Os08g0440100 protein (Os08g0440100) in Oryza sativa

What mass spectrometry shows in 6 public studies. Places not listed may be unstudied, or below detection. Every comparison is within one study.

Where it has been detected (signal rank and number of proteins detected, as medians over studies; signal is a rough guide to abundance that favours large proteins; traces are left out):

  seed — no. 380 of 6000 (1 study)
  shoot — no. 580 of 4300 (1 study)
  shoot (Oryza sativa with Rhizoctonia solani) — no. 680 of 4300 (1 study)
  leaf — no. 2000 of 7700 (4 studies, 530 to 3500)
  seedling — no. 1700 of 4200 (1 study)

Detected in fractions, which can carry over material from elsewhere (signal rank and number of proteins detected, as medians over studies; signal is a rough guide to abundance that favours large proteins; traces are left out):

  shoot, extracellular vesicles — no. 320 of 3900 (1 study)
  shoot, extracellular vesicles (Oryza sativa with Rhizoctonia solani) — no. 490 of 3300 (1 study)

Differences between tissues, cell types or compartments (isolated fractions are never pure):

  seed vs leaf [Oryza sativa]: 1.8× higher (n=3)